== Small molecules identified in yogurt (Bos taurus milk) by LC-MS/MS ==

Yogurt is milk fermented by lactic acid bacteria. Here it was extracted in ethanol and analysed by reversed-phase liquid chromatography with positive-mode tandem mass spectrometry, and compounds were named by spectral library matching.

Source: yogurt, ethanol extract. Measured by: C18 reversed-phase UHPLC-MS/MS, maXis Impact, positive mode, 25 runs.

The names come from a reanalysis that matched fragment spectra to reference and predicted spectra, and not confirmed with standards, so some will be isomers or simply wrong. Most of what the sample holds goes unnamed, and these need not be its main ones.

Tryptophan: identified in 23 of 25 runs
Glycerophosphocholine: identified in 18 of 25 runs
Lumichrome: identified in 18 of 25 runs
Riboflavin: identified in 16 of 25 runs
Pantothenic acid: identified in 11 of 25 runs
N6-Threonylcarbamoyladenosine: identified in 10 of 25 runs
Tetrahydroharman-3-carboxylic acid: identified in 6 of 25 runs
Tyrosine: identified in 4 of 25 runs
Tyrosyl-proline: identified in 4 of 25 runs
Indolelactic acid: identified in 2 of 25 runs
Phenylalanine: identified in 2 of 25 runs

Milk is a rich source of riboflavin, which appears here with its light-breakdown product lumichrome, and also of glycerophosphocholine and pantothenic acid. Indolelactic acid is a tryptophan metabolite made by lactic acid bacteria. The dipeptide tyrosyl-proline may come from breakdown of milk proteins.